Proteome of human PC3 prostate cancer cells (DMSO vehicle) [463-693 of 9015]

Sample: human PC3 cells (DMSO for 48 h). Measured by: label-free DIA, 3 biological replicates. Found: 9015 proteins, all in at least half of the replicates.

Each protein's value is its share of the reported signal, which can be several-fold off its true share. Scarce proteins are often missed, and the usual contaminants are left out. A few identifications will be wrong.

Rank	Gene name	Protein name	Amount (ppm)	Seen in
463	KPNA4	Importin subunit alpha-3	500	3/3
464	HSPBP1	Hsp70-binding protein 1	500	3/3
465	CAD	Multifunctional protein CAD	500	3/3
466	H2AC21	Histone H2A type 2-B	500	3/3
467	CDC42	Cell division control protein 42 homolog	500	3/3
468	EIF4A3	Eukaryotic initiation factor 4A-III	500	3/3
469	MYL12B/MYL12A	Myosin regulatory light chain 12B	500	3/3
470	VDAC1	Non-selective voltage-gated ion channel VDAC1	500	3/3
471	IL18	Interleukin-18	490	3/3
472	UGDH	UDP-glucose 6-dehydrogenase	490	3/3
473	MACROH2A1	Core histone macro-H2A.1	490	3/3
474	GSTO1	Glutathione S-transferase omega-1	490	3/3
475	PABPC4	Polyadenylate-binding protein 4	490	3/3
476	H2AC4/H2AC25/H2AC6	Histone H2A type 1-B/E	490	3/3
477	ABCD3	ATP-binding cassette sub-family D member 3	490	3/3
478	MYOF	Myoferlin	490	3/3
479	HSPB1	Heat shock protein beta-1	490	3/3
480	ATAD3A	ATPase family AAA domain-containing protein 3A	490	3/3
481	RPL26	Large ribosomal subunit protein uL24	490	3/3
482	RAB14	Ras-related protein Rab-14	490	3/3
483	XPO1	Exportin-1	490	3/3
484	RAP1A	Ras-related protein Rap-1A	480	3/3
485	SPTBN1	Spectrin beta chain, non-erythrocytic 1	480	3/3
486	MANF	Mesencephalic astrocyte-derived neurotrophic factor	480	3/3
487	IPO7	Importin-7	480	3/3
488	PSMC5	26S proteasome regulatory subunit 8	480	3/3
489	ACTA1	Actin, alpha skeletal muscle	480	3/3
490	MARS1	Methionine--tRNA ligase, cytoplasmic	480	3/3
491	EIF3B	Eukaryotic translation initiation factor 3 subunit B	480	3/3
492	TMEM167A	Protein kish-A	480	3/3
493	RAB15	Ras-related protein Rab-15	480	2/3
494	AP2B1	AP-2 complex subunit beta	470	3/3
495	EIF4G1	Eukaryotic translation initiation factor 4 gamma 1	470	3/3
496	RPL32	Large ribosomal subunit protein eL32	470	3/3
497	EPRS1	Bifunctional glutamate/proline--tRNA ligase	470	3/3
498	AP2M1	AP-2 complex subunit mu	470	3/3
499	MT2A	Metallothionein-2	470	3/3
500	DBI	Acyl-CoA-binding protein	470	3/3
501	CCT4	T-complex protein 1 subunit delta	470	3/3
502	NUDT21	Cleavage and polyadenylation specificity factor subunit 5	460	3/3
503	GSDMD	Gasdermin-D	460	3/3
504	GNB1	Guanine nucleotide-binding protein G(I)/G(S)/G(T) subunit beta-1	460	3/3
505	PSMC2	26S proteasome regulatory subunit 7	460	3/3
506	UBE2N	Ubiquitin-conjugating enzyme E2 N	460	3/3
507	PEPD	Xaa-Pro dipeptidase	450	3/3
508	GFAP	Glial fibrillary acidic protein	450	3/3
509	SPAG9	C-Jun-amino-terminal kinase-interacting protein 4	450	3/3
510	MYBBP1A	Myb-binding protein 1A	450	3/3
511	ACLY	ATP-citrate synthase	450	3/3
512	EIF3F	Eukaryotic translation initiation factor 3 subunit F	450	3/3
513	CLPTM1	Putative lipid scramblase CLPTM1	450	3/3
514	PRPS1	Ribose-phosphate pyrophosphokinase 1	450	3/3
515	ACTR2	Actin-related protein 2	450	3/3
516	CLIC4	Chloride intracellular channel protein 4	450	3/3
517	HDAC2	Histone deacetylase 2	450	3/3
518	TOMM70	Mitochondrial import receptor subunit TOM70	450	3/3
519	PRKAR1A	cAMP-dependent protein kinase type I-alpha regulatory subunit	450	3/3
520	PPP1CC	Serine/threonine-protein phosphatase PP1-gamma catalytic subunit	450	3/3
521	NDUFS8	NADH dehydrogenase [ubiquinone] iron-sulfur protein 8, mitochondrial	440	3/3
522	SAFB2	Scaffold attachment factor B2	440	3/3
523	SACM1L	Phosphatidylinositol-3-phosphatase SAC1	440	3/3
524	AK1	Adenylate kinase isoenzyme 1	440	3/3
525	PFN2	Profilin-2	440	3/3
526	PSMB4	Proteasome subunit beta type-4	440	3/3
527	PPA1	Inorganic pyrophosphatase	440	3/3
528	GSTP1	Glutathione S-transferase P	440	3/3
529	HADH	Hydroxyacyl-coenzyme A dehydrogenase, mitochondrial	440	3/3
530	DLST	Dihydrolipoyllysine-residue succinyltransferase component of 2-oxoglutarate dehydrogenase complex, mitochondrial	440	3/3
531	IARS1	Isoleucine--tRNA ligase, cytoplasmic	440	3/3
532	NOMO2	BOS complex subunit NOMO2	440	3/3
533	PSMD8	26S proteasome non-ATPase regulatory subunit 8	430	3/3
534	ST13	Hsc70-interacting protein	430	3/3
535	LMNB2	Lamin-B2	430	3/3
536	CMBL	Carboxymethylenebutenolidase homolog	430	3/3
537	TXNL1	Thioredoxin-like protein 1	430	3/3
538	ACOX1	Peroxisomal acyl-coenzyme A oxidase 1	430	3/3
539	PSMD4	26S proteasome non-ATPase regulatory subunit 4	430	3/3
540	RBMX	RNA-binding motif protein, X chromosome	430	3/3
541	PPIF	Peptidyl-prolyl cis-trans isomerase F, mitochondrial	430	3/3
542	ELAVL1	ELAV-like protein 1	430	3/3
543	HADHB	Trifunctional enzyme subunit beta, mitochondrial	430	3/3
544	PHB1	Prohibitin 1	430	3/3
545	ACOT7	Cytosolic acyl coenzyme A thioester hydrolase	430	3/3
546	ELOC	Elongin-C	430	3/3
547	ANXA3	Annexin A3	430	3/3
548	SNRPD2	Small nuclear ribonucleoprotein Sm D2	430	3/3
549	PPP4R1	Serine/threonine-protein phosphatase 4 regulatory subunit 1	430	3/3
550	TOP1	DNA topoisomerase 1	430	3/3
551	NDUFV2	NADH dehydrogenase [ubiquinone] flavoprotein 2, mitochondrial	430	3/3
552	DERL1	Derlin-1	430	3/3
553	PHGDH	D-3-phosphoglycerate dehydrogenase	430	3/3
554	UCHL3	Ubiquitin carboxyl-terminal hydrolase isozyme L3	420	3/3
555	PSMC6	26S proteasome regulatory subunit 10B	420	3/3
556	CD44	CD44 antigen	420	3/3
557	PSMD13	26S proteasome non-ATPase regulatory subunit 13	420	3/3
558	GBE1	1,4-alpha-glucan-branching enzyme	420	3/3
559	RPL23	Large ribosomal subunit protein uL14	420	3/3
560	ACOT9	Acyl-coenzyme A thioesterase 9, mitochondrial	420	3/3
561	FAH	Fumarylacetoacetase	420	3/3
562	USP39	Ubiquitin carboxyl-terminal hydrolase 39	420	3/3
563	RPL21	Large ribosomal subunit protein eL21	420	3/3
564	NEDD8	Ubiquitin-like protein NEDD8	420	3/3
565	SSRP1	FACT complex subunit SSRP1	410	3/3
566	SF3B3	Splicing factor 3B subunit 3	410	3/3
567	FH	Fumarate hydratase, mitochondrial	410	3/3
568	CAPZA2	F-actin-capping protein subunit alpha-2	410	3/3
569	HNRNPH3	Heterogeneous nuclear ribonucleoprotein H3	410	3/3
570	PFKL	ATP-dependent 6-phosphofructokinase, liver type	410	3/3
571	ABCF1	ATP-binding cassette sub-family F member 1	410	3/3
572	GNG12	Guanine nucleotide-binding protein G(I)/G(S)/G(O) subunit gamma-12	410	3/3
573	DDX18	ATP-dependent RNA helicase DDX18	410	3/3
574	MAP4	Microtubule-associated protein 4	410	3/3
575	SRP68	Signal recognition particle subunit SRP68	410	3/3
576	TMEM109	Voltage-gated monoatomic cation channel TMEM109	410	3/3
577	PDLIM7	PDZ and LIM domain protein 7	410	3/3
578	EIF3A	Eukaryotic translation initiation factor 3 subunit A	410	3/3
579	SRSF7	Serine/arginine-rich splicing factor 7	410	3/3
580	PPP1CA	Serine/threonine-protein phosphatase PP1-alpha catalytic subunit	410	3/3
581	PUF60	Poly(U)-binding-splicing factor PUF60	410	3/3
582	DRG1	Developmentally-regulated GTP-binding protein 1	410	3/3
583	MCM7	DNA replication licensing factor MCM7	400	3/3
584	SDHB	Succinate dehydrogenase [ubiquinone] iron-sulfur subunit, mitochondrial	400	3/3
585	L3HYPDH	Trans-3-hydroxy-L-proline dehydratase	400	3/3
586	RPL36A/RPL36AL	Large ribosomal subunit protein eL42	400	3/3
587	FEN1	Flap endonuclease 1	400	3/3
588	COPB1	Coatomer subunit beta	400	3/3
589	AHSA1	Activator of 90 kDa heat shock protein ATPase homolog 1	400	3/3
590	ANXA11	Annexin A11	400	3/3
591	TIMM44	Mitochondrial import inner membrane translocase subunit TIM44	400	3/3
592	PSMB6	Proteasome subunit beta type-6	390	3/3
593	PCNA	Proliferating cell nuclear antigen	390	3/3
594	DUT	Deoxyuridine 5'-triphosphate nucleotidohydrolase, mitochondrial	390	3/3
595	PWP2	Periodic tryptophan protein 2 homolog	390	3/3
596	ALCAM	CD166 antigen	390	3/3
597	GFUS	GDP-L-fucose synthase	390	3/3
598	PFDN2	Prefoldin subunit 2	390	3/3
599	DDX1	ATP-dependent RNA helicase DDX1	390	3/3
600	IGF2BP3	Insulin-like growth factor 2 mRNA-binding protein 3	390	3/3
601	UBE2I	SUMO-conjugating enzyme UBC9	390	3/3
602	NES	Nestin	390	3/3
603	PSMD12	26S proteasome non-ATPase regulatory subunit 12	380	3/3
604	U2AF1	Splicing factor U2AF 35 kDa subunit	380	3/3
605	ECI2	Enoyl-CoA delta isomerase 2	380	3/3
606	ALDH7A1	Alpha-aminoadipic semialdehyde dehydrogenase	380	3/3
607	EIF3C	Eukaryotic translation initiation factor 3 subunit C	380	3/3
608	OTUB1	Ubiquitin thioesterase OTUB1	380	3/3
609	LONP1	Lon protease homolog, mitochondrial	380	3/3
610	GORASP2	Golgi reassembly-stacking protein 2	380	3/3
611	PSMA2	Proteasome subunit alpha type-2	380	3/3
612	PSMA4	Proteasome subunit alpha type-4	380	3/3
613	AFG2A	ATPase family gene 2 protein homolog A	380	3/3
614	DCTN2	Dynactin subunit 2	380	3/3
615	VPS4B	Vacuolar protein sorting-associated protein 4B	370	3/3
616	ARCN1	Coatomer subunit delta	370	3/3
617	NDUFAB1	Acyl carrier protein, mitochondrial	370	3/3
618	TIMM13	Mitochondrial import inner membrane translocase subunit Tim13	370	3/3
619	MTA2	Metastasis-associated protein MTA2	370	3/3
620	CNBP	CCHC-type zinc finger nucleic acid binding protein	370	3/3
621	PPIH	Peptidyl-prolyl cis-trans isomerase H	370	3/3
622	NT5C2	Cytosolic purine 5'-nucleotidase	370	3/3
623	EHD4	EH domain-containing protein 4	370	3/3
624	SMU1	WD40 repeat-containing protein SMU1	370	3/3
625	HK1	Hexokinase-1	360	3/3
626	LSM2	U6 snRNA-associated Sm-like protein LSm2	360	3/3
627	HK2	Hexokinase-2	360	3/3
628	ACP1	Low molecular weight phosphotyrosine protein phosphatase	360	3/3
629	AIFM1	Apoptosis-inducing factor 1, mitochondrial	360	3/3
630	UGP2	UTP--glucose-1-phosphate uridylyltransferase	360	3/3
631	CRYZ	Quinone oxidoreductase	360	3/3
632	ATP1B1	Sodium/potassium-transporting ATPase subunit beta-1	360	3/3
633	SURF4	Surfeit locus protein 4	360	3/3
634	AP1G1	AP-1 complex subunit gamma-1	360	3/3
635	NSDHL	Sterol-4-alpha-carboxylate 3-dehydrogenase, decarboxylating	360	3/3
636	PGRMC2	Membrane-associated progesterone receptor component 2	360	3/3
637	AK2	Adenylate kinase 2, mitochondrial	360	3/3
638	RPN1	Dolichyl-diphosphooligosaccharide--protein glycosyltransferase subunit 1	360	3/3
639	BCCIP	BRCA2 and CDKN1A-interacting protein	360	3/3
640	PPME1	Protein phosphatase methylesterase 1	350	3/3
641	TOMM22	Mitochondrial import receptor subunit TOM22 homolog	350	3/3
642	ANP32A	Acidic leucine-rich nuclear phosphoprotein 32 family member A	350	3/3
643	RAB6A	Ras-related protein Rab-6A	350	3/3
644	ATL3	Atlastin-3	350	3/3
645	MYG1	MYG1 exonuclease	350	3/3
646	ESD	S-formylglutathione hydrolase	350	3/3
647	NSUN2	RNA cytosine C(5)-methyltransferase NSUN2	350	3/3
648	ADH5	Alcohol dehydrogenase class-3	350	3/3
649	PSMC4	26S proteasome regulatory subunit 6B	350	3/3
650	OGDH	2-oxoglutarate dehydrogenase complex component E1	350	3/3
651	PRMT5	Protein arginine N-methyltransferase 5	350	3/3
652	STAT1	Signal transducer and activator of transcription 1-alpha/beta	350	3/3
653	SAFB	Scaffold attachment factor B1	350	3/3
654	VAT1	Synaptic vesicle membrane protein VAT-1 homolog	350	3/3
655	MSH2	DNA mismatch repair protein Msh2	340	3/3
656	ATP5PD	ATP synthase peripheral stalk subunit d, mitochondrial	340	3/3
657	ARF4	ADP-ribosylation factor 4	340	3/3
658	NACA	Nascent polypeptide-associated complex subunit alpha, muscle-specific form	340	3/3
659	GSPT1	Eukaryotic peptide chain release factor GTP-binding subunit ERF3A	340	3/3
660	MBNL1	Muscleblind-like protein 1	340	3/3
661	PDCD6IP	Programmed cell death 6-interacting protein	340	3/3
662	VAPA	Vesicle-associated membrane protein-associated protein A	340	3/3
663	NIBAN2	Protein Niban 2	340	3/3
664	TYMS	Thymidylate synthase	340	3/3
665	AARS1	Alanine--tRNA ligase, cytoplasmic	340	3/3
666	COLGALT1	Procollagen galactosyltransferase 1	340	3/3
667	FKBP4	Peptidyl-prolyl cis-trans isomerase FKBP4	340	3/3
668	DDX17	Probable ATP-dependent RNA helicase DDX17	340	3/3
669	CYP51A1	Lanosterol 14-alpha demethylase	340	3/3
670	ALDH9A1	4-trimethylaminobutyraldehyde dehydrogenase	340	3/3
671	NQO1	NAD(P)H dehydrogenase [quinone] 1	340	3/3
672	EIF3G	Eukaryotic translation initiation factor 3 subunit G	340	3/3
673	ABCE1	ATP-binding cassette sub-family E member 1	330	3/3
674	UBE2L3	Ubiquitin-conjugating enzyme E2 L3	330	3/3
675	EZR	Ezrin	330	3/3
676	TNPO3	Transportin-3	330	3/3
677	FBL	rRNA 2'-O-methyltransferase fibrillarin	330	3/3
678	TRMT112	Multifunctional methyltransferase subunit TRM112-like protein	330	3/3
679	WDR36	WD repeat-containing protein 36	330	3/3
680	RANBP1	Ran-specific GTPase-activating protein	330	3/3
681	FKBP1A	Peptidyl-prolyl cis-trans isomerase FKBP1A	330	3/3
682	COX4I1	Cytochrome c oxidase subunit 4 isoform 1, mitochondrial	330	3/3
683	WDR77	Methylosome protein WDR77	330	3/3
684	PDHA1	Pyruvate dehydrogenase E1 component subunit alpha, somatic form, mitochondrial	330	3/3
685	QTRT1	Queuine tRNA-ribosyltransferase catalytic subunit 1	330	3/3
686	PFKP	ATP-dependent 6-phosphofructokinase, platelet type	330	3/3
687	PPP1CB	Serine/threonine-protein phosphatase PP1-beta catalytic subunit	330	3/3
688	SERPINB1	Leukocyte elastase inhibitor	330	3/3
689	AP1B1	AP-1 complex subunit beta-1	330	3/3
690	QARS1	Glutamine--tRNA ligase	330	3/3
691	SRRM2	Serine/arginine repetitive matrix protein 2	330	3/3
692	IARS2	Isoleucine--tRNA ligase, mitochondrial	330	3/3
693	SLC25A6	ADP/ATP translocase 3	330	3/3